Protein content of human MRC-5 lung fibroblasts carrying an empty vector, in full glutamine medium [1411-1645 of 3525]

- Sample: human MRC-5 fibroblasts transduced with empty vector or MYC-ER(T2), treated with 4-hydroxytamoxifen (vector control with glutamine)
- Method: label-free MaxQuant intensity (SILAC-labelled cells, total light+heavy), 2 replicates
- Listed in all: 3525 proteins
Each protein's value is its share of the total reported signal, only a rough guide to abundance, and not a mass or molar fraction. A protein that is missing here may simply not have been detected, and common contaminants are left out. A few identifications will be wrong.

1411. FTSJ3 pre-rRNA 2'-O-ribose RNA methyltransferase FTSJ3 [46 ppm]
1412. XRN2 5'-3' exoribonuclease 2 [46 ppm]
1413. UBLCP1 Ubiquitin-like domain-containing CTD phosphatase 1 [45 ppm]
1414. HPRT1 Hypoxanthine-guanine phosphoribosyltransferase [45 ppm]
1415. EPHA2 Ephrin type-A receptor 2 [45 ppm]
1416. YIF1B Protein YIF1B [45 ppm]
1417. MAP2K3 Dual specificity mitogen-activated protein kinase kinase 3 [45 ppm]
1418. NDUFB6 NADH dehydrogenase [ubiquinone] 1 beta subcomplex subunit 6 [45 ppm]
1419. EPS15 Epidermal growth factor receptor substrate 15 [45 ppm]
1420. NPTN Neuroplastin [45 ppm]
1421. ATP6V0D1 V-type proton ATPase subunit d 1 [45 ppm]
1422. ENO2 Gamma-enolase [45 ppm]
1423. RAB35 Ras-related protein Rab-35 [45 ppm]
1424. ARPC1A Actin-related protein 2/3 complex subunit 1A [45 ppm]
1425. RRP1 Ribosomal RNA processing protein 1 homolog A [45 ppm]
1426. NSDHL Sterol-4-alpha-carboxylate 3-dehydrogenase, decarboxylating [44 ppm]
1427. PGLS 6-phosphogluconolactonase [44 ppm]
1428. NEK9 Serine/threonine-protein kinase Nek9 [44 ppm]
1429. TMEM43 Transmembrane protein 43 [44 ppm]
1430. EWSR1 RNA-binding protein EWS [44 ppm]
1431. SDCBP Syntenin-1 [44 ppm]
1432. CBFB Core-binding factor subunit beta [44 ppm]
1433. THBS1 Thrombospondin-1 [44 ppm]
1434. RDH11 Retinol dehydrogenase 11 [44 ppm]
1435. CDC42BPB Serine/threonine-protein kinase MRCK beta [44 ppm]
1436. KPNA4 Importin subunit alpha-3 [44 ppm]
1437. TTLL12 Tubulin--tyrosine ligase-like protein 12 [44 ppm]
1438. RAB34 Ras-related protein Rab-34 [44 ppm]
1439. TNS1 Tensin-1 [44 ppm]
1440. RPA1 Replication protein A 70 kDa DNA-binding subunit [43 ppm]
1441. HADHB Trifunctional enzyme subunit beta, mitochondrial [43 ppm]
1442. U2SURP U2 snRNP-associated SURP motif-containing protein [43 ppm]
1443. UBE2K Ubiquitin-conjugating enzyme E2 K [43 ppm]
1444. RAB3GAP1 Rab3 GTPase-activating protein catalytic subunit [43 ppm]
1445. HM13 Signal peptide peptidase [43 ppm]
1446. GFUS GDP-L-fucose synthase [43 ppm]
1447. HSD17B4 Peroxisomal multifunctional enzyme type 2 [43 ppm]
1448. LRRC47 Leucine-rich repeat-containing protein 47 [43 ppm]
1449. PRCP Lysosomal Pro-X carboxypeptidase [43 ppm]
1450. PARN Poly(A)-specific ribonuclease PARN [43 ppm]
1451. GNL3 Guanine nucleotide-binding protein-like 3 [43 ppm]
1452. PITPNB Phosphatidylinositol transfer protein beta isoform [43 ppm, found in 1 of 2]
1453. RCC1 Regulator of chromosome condensation [42 ppm]
1454. LUZP1 Leucine zipper protein 1 [42 ppm]
1455. DDT/DDTL D-dopachrome decarboxylase [42 ppm]
1456. PSPC1 Paraspeckle component 1 [42 ppm]
1457. ZNF638 Zinc finger protein 638 [42 ppm]
1458. DCUN1D1 DCN1-like protein 1 [42 ppm]
1459. NRAS GTPase NRas [42 ppm]
1460. PLIN2 Perilipin-2 [42 ppm]
1461. FTH1 Ferritin heavy chain [42 ppm]
1462. SAMM50 Sorting and assembly machinery component 50 homolog [42 ppm]
1463. VTA1 Vacuolar protein sorting-associated protein VTA1 homolog [42 ppm]
1464. ENY2 Transcription and mRNA export factor ENY2 [42 ppm]
1465. SPCS1 Signal peptidase complex subunit 1 [42 ppm]
1466. TRHDE Thyrotropin-releasing hormone-degrading ectoenzyme [42 ppm]
1467. ERC1 ELKS/Rab6-interacting/CAST family member 1 [42 ppm]
1468. SHMT2 Serine hydroxymethyltransferase, mitochondrial [42 ppm]
1469. SACM1L Phosphatidylinositol-3-phosphatase SAC1 [42 ppm]
1470. NOC2L Nucleolar complex protein 2 homolog [42 ppm]
1471. JPT2 Jupiter microtubule associated homolog 2 [41 ppm]
1472. CLTB Clathrin light chain B [41 ppm]
1473. SLC38A2 Sodium-coupled neutral amino acid symporter 2 [41 ppm]
1474. ADNP Activity-dependent neuroprotector homeobox protein [41 ppm]
1475. MGLL Monoglyceride lipase [41 ppm]
1476. TAF15 TATA-binding protein-associated factor 2N [41 ppm]
1477. GEMIN5 Gem-associated protein 5 [41 ppm]
1478. NAE1 NEDD8-activating enzyme E1 regulatory subunit [41 ppm]
1479. PRRC1 Protein PRRC1 [41 ppm]
1480. C19orf53 Leydig cell tumor 10 kDa protein homolog [41 ppm]
1481. DPP9 Dipeptidyl peptidase 9 [41 ppm]
1482. PRPSAP2 Phosphoribosyl pyrophosphate synthase-associated protein 2 [41 ppm]
1483. DHRS7 Dehydrogenase/reductase SDR family member 7 [41 ppm, found in 1 of 2]
1484. EGFR Epidermal growth factor receptor [41 ppm]
1485. MCFD2 Multiple coagulation factor deficiency protein 2 [41 ppm]
1486. GEMIN6 Gem-associated protein 6 [41 ppm]
1487. FKBP7 Peptidyl-prolyl cis-trans isomerase FKBP7 [41 ppm]
1488. ENSA Alpha-endosulfine [41 ppm]
1489. TUBG1/TUBG2 Tubulin gamma-1 chain [41 ppm]
1490. PPP6C Serine/threonine-protein phosphatase 6 catalytic subunit [40 ppm]
1491. CUL5 Cullin-5 [40 ppm]
1492. DDAH2 Putative hydrolase DDAH2 [40 ppm]
1493. PARP4 Protein mono-ADP-ribosyltransferase PARP4 [40 ppm]
1494. SMCHD1 Structural maintenance of chromosomes flexible hinge domain-containing protein 1 [40 ppm]
1495. ANO10 Anoctamin-10 [40 ppm]
1496. MYO6 Unconventional myosin-VI [40 ppm]
1497. MYO5A Unconventional myosin-Va [40 ppm]
1498. BIN1 Myc box-dependent-interacting protein 1 [40 ppm]
1499. NOP14 Nucleolar protein 14 [40 ppm]
1500. CAP2 Adenylyl cyclase-associated protein 2 [40 ppm]
1501. NSFL1C NSFL1 cofactor p47 [40 ppm]
1502. RNF40 E3 ubiquitin-protein ligase BRE1B [40 ppm]
1503. RBM14 RNA-binding protein 14 [40 ppm]
1504. HEBP2 Heme-binding protein 2 [40 ppm]
1505. SPARC SPARC [40 ppm]
1506. POP1 Ribonucleases P/MRP protein subunit POP1 [39 ppm]
1507. FNTA Protein farnesyltransferase/geranylgeranyltransferase type-1 subunit alpha [39 ppm]
1508. TNKS1BP1 182 kDa tankyrase-1-binding protein [39 ppm]
1509. PCNP PEST proteolytic signal-containing nuclear protein [39 ppm]
1510. EIF2B3 Translation initiation factor eIF2B subunit gamma [39 ppm]
1511. BOP1 Ribosome biogenesis protein BOP1 [39 ppm]
1512. AIP AH receptor-interacting protein [39 ppm]
1513. NOP2 28S rRNA (cytosine(4447)-C(5))-methyltransferase [39 ppm]
1514. PDXDC1 Pyridoxal-dependent decarboxylase domain-containing protein 1 [39 ppm]
1515. SNRPE Small nuclear ribonucleoprotein E [39 ppm]
1516. CORO1B Coronin-1B [39 ppm]
1517. STXBP1 Syntaxin-binding protein 1 [39 ppm]
1518. CD2AP CD2-associated protein [39 ppm]
1519. TNS3 Tensin-3 [39 ppm]
1520. SCCPDH Saccharopine dehydrogenase-like oxidoreductase [39 ppm]
1521. TBL3 Transducin beta-like protein 3 [39 ppm]
1522. SNX9 Sorting nexin-9 [39 ppm]
1523. HSPBP1 Hsp70-binding protein 1 [39 ppm]
1524. HDAC1 Histone deacetylase 1 [39 ppm]
1525. LYPLA2 Acyl-protein thioesterase 2 [39 ppm]
1526. TNPO3 Transportin-3 [39 ppm]
1527. RFC2 Replication factor C subunit 2 [39 ppm]
1528. FXR1 RNA-binding protein FXR1 [38 ppm]
1529. EIF4G3 Eukaryotic translation initiation factor 4 gamma 3 [38 ppm]
1530. PRKG1 cGMP-dependent protein kinase 1 [38 ppm]
1531. NUDCD3 NudC domain-containing protein 3 [38 ppm]
1532. WFS1 Wolframin [38 ppm]
1533. CD99 CD99 antigen [38 ppm]
1534. AHNAK2 Protein AHNAK2 [38 ppm]
1535. RER1 Protein RER1 [38 ppm]
1536. FNDC3A Fibronectin type-III domain-containing protein 3A [38 ppm]
1537. MOV10 Helicase MOV-10 [38 ppm]
1538. SDHB Succinate dehydrogenase [ubiquinone] iron-sulfur subunit, mitochondrial [38 ppm]
1539. AK5 Adenylate kinase isoenzyme 5 [38 ppm]
1540. ENAH Protein enabled homolog [38 ppm]
1541. PTK2 Focal adhesion kinase 1 [37 ppm]
1542. CENPF Centromere protein F [37 ppm]
1543. ALDH7A1 Alpha-aminoadipic semialdehyde dehydrogenase [37 ppm]
1544. NEK7 Serine/threonine-protein kinase Nek7 [37 ppm]
1545. SRSF4 Serine/arginine-rich splicing factor 4 [37 ppm]
1546. RTN3 Reticulon-3 [37 ppm]
1547. STX12 Syntaxin-12 [37 ppm]
1548. H1-0 Histone H1.0 [37 ppm]
1549. CSPG4 Chondroitin sulfate proteoglycan 4 [37 ppm, found in 1 of 2]
1550. COL12A1 Collagen alpha-1(XII) chain [37 ppm]
1551. MRPL12 Large ribosomal subunit protein bL12m [37 ppm]
1552. MPRIP Myosin phosphatase Rho-interacting protein [37 ppm]
1553. POLA2 DNA polymerase alpha subunit B [37 ppm]
1554. ZNF326 DBIRD complex subunit ZNF326 [37 ppm]
1555. KPNA6 Importin subunit alpha-7 [37 ppm]
1556. ERAP1 Endoplasmic reticulum aminopeptidase 1 [37 ppm]
1557. HEATR3 HEAT repeat-containing protein 3 [36 ppm]
1558. THOC2 THO complex subunit 2 [36 ppm]
1559. HPCAL1/HPCA Hippocalcin-like protein 1 [36 ppm]
1560. TCEA1 Transcription elongation factor A protein 1 [36 ppm]
1561. PSMD14 26S proteasome non-ATPase regulatory subunit 14 [36 ppm]
1562. MAPRE3 Microtubule-associated protein RP/EB family member 3 [36 ppm]
1563. ATP5PD ATP synthase peripheral stalk subunit d, mitochondrial [36 ppm]
1564. SPTLC2 Serine palmitoyltransferase 2 [36 ppm]
1565. PPIF Peptidyl-prolyl cis-trans isomerase F, mitochondrial [36 ppm]
1566. MAP2K2 Dual specificity mitogen-activated protein kinase kinase 2 [36 ppm]
1567. ROCK1 Rho-associated protein kinase 1 [36 ppm]
1568. GOLPH3 Golgi phosphoprotein 3 [36 ppm]
1569. ALDOC Fructose-bisphosphate aldolase C [36 ppm]
1570. RGS10 Regulator of G-protein signaling 10 [36 ppm]
1571. TCAF1 TRPM8 channel-associated factor 1 [36 ppm]
1572. RPF2 Ribosome production factor 2 homolog [36 ppm]
1573. C12orf57 Protein C10 [36 ppm]
1574. TCOF1 Treacle protein [36 ppm]
1575. PPME1 Protein phosphatase methylesterase 1 [36 ppm]
1576. ARF5 ADP-ribosylation factor 5 [36 ppm, found in 1 of 2]
1577. SORD Sorbitol dehydrogenase [36 ppm]
1578. JMJD6 Bifunctional arginine demethylase and lysyl-hydroxylase JMJD6 [36 ppm]
1579. GOSR1 Golgi SNAP receptor complex member 1 [36 ppm]
1580. Q6ZSR9 Uncharacterized protein FLJ45252 [36 ppm]
1581. EXOSC1 Exosome complex component CSL4 [36 ppm]
1582. ADD3 Gamma-adducin [36 ppm]
1583. XPO6 Exportin-6 [36 ppm]
1584. ARFIP1 Arfaptin-1 [35 ppm]
1585. STAG2 Cohesin subunit SA-2 [35 ppm]
1586. ADI1 Acireductone dioxygenase [35 ppm]
1587. PSMD9 26S proteasome non-ATPase regulatory subunit 9 [35 ppm]
1588. HDGFL2 Hepatoma-derived growth factor-related protein 2 [35 ppm]
1589. SAP18 Histone deacetylase complex subunit SAP18 [35 ppm]
1590. ALG5 Dolichyl-phosphate beta-glucosyltransferase [35 ppm]
1591. APRT Adenine phosphoribosyltransferase [35 ppm, found in 1 of 2]
1592. VPS28 Vacuolar protein sorting-associated protein 28 homolog [35 ppm]
1593. TRIR Telomerase RNA component interacting RNase [35 ppm]
1594. PWP2 Periodic tryptophan protein 2 homolog [35 ppm]
1595. GLUD1/GLUD2 Glutamate dehydrogenase 1, mitochondrial [35 ppm]
1596. SNRNP40 U5 small nuclear ribonucleoprotein 40 kDa protein [35 ppm]
1597. TMX2 Thioredoxin-related transmembrane protein 2 [35 ppm]
1598. ZMPSTE24 CAAX prenyl protease 1 homolog [35 ppm]
1599. DDX24 ATP-dependent RNA helicase DDX24 [35 ppm]
1600. UBL4A Ubiquitin-like protein 4A [35 ppm, found in 1 of 2]
1601. POLDIP3 Polymerase delta-interacting protein 3 [35 ppm]
1602. PTRH2 Peptidyl-tRNA hydrolase 2, mitochondrial [35 ppm]
1603. UCK2 Uridine-cytidine kinase 2 [35 ppm]
1604. PPIE Peptidyl-prolyl cis-trans isomerase E [35 ppm]
1605. PRDX3 Thioredoxin-dependent peroxide reductase, mitochondrial [35 ppm]
1606. UTP3 Something about silencing protein 10 [35 ppm]
1607. CDH2 Cadherin-2 [35 ppm]
1608. CKB Creatine kinase B-type [35 ppm]
1609. VBP1 Prefoldin subunit 3 [35 ppm]
1610. SZRD1 SUZ RNA-binding domain-containing [35 ppm]
1611. ECHDC1 Ethylmalonyl-CoA decarboxylase [34 ppm]
1612. GMPPA Mannose-1-phosphate guanylyltransferase regulatory subunit alpha [34 ppm]
1613. PPP1CC Serine/threonine-protein phosphatase PP1-gamma catalytic subunit [34 ppm]
1614. ADISSP Adipose-secreted signaling protein [34 ppm]
1615. TMED10 Transmembrane emp24 domain-containing protein 10 [34 ppm]
1616. XPNPEP1 Xaa-Pro aminopeptidase 1 [34 ppm]
1617. TK1 Thymidine kinase, cytosolic [34 ppm]
1618. MT2A/MT1G Metallothionein-2 [34 ppm]
1619. PABPN1 Polyadenylate-binding protein 2 [34 ppm]
1620. NUDT2 Bis(5'-nucleosyl)-tetraphosphatase [asymmetrical] [34 ppm]
1621. KNTC1 Kinetochore-associated protein 1 [34 ppm]
1622. DDX50 ATP-dependent RNA helicase DDX50 [34 ppm]
1623. CPSF3 Cleavage and polyadenylation specificity factor subunit 3 [34 ppm]
1624. DLGAP5 Disks large-associated protein 5 [34 ppm]
1625. TBCE Tubulin-specific chaperone E [34 ppm]
1626. HMGN2 Non-histone chromosomal protein HMG-17 [33 ppm]
1627. MAPK14 Mitogen-activated protein kinase 14 [33 ppm]
1628. COX5B Cytochrome c oxidase subunit 5B, mitochondrial [33 ppm]
1629. IGF2R Cation-independent mannose-6-phosphate receptor [33 ppm]
1630. ZFR Zinc finger RNA-binding protein [33 ppm]
1631. GIPC1 PDZ domain-containing protein GIPC1 [33 ppm]
1632. KIF2A Kinesin-like protein KIF2A [33 ppm]
1633. LSM2 U6 snRNA-associated Sm-like protein LSm2 [33 ppm]
1634. ARMC9 LisH domain-containing protein ARMC9 [33 ppm]
1635. NUP54 Nucleoporin p54 [33 ppm]
1636. MTPN Myotrophin [33 ppm]
1637. GNPDA1 Glucosamine-6-phosphate deaminase 1 [33 ppm]
1638. EIF2B5 Translation initiation factor eIF2B subunit epsilon [33 ppm]
1639. DNAJC11 DnaJ homolog subfamily C member 11 [33 ppm]
1640. COPS6 COP9 signalosome complex subunit 6 [33 ppm]
1641. EPB41L3 Band 4.1-like protein 3 [33 ppm]
1642. RAD23A UV excision repair protein RAD23 homolog A [33 ppm, found in 1 of 2]
1643. SGTB Small glutamine-rich tetratricopeptide repeat-containing protein beta [33 ppm]
1644. POLR2E DNA-directed RNA polymerases I, II, and III subunit RPABC1 [32 ppm]
1645. NDUFB1 NADH dehydrogenase [ubiquinone] 1 beta subcomplex subunit 1 [32 ppm]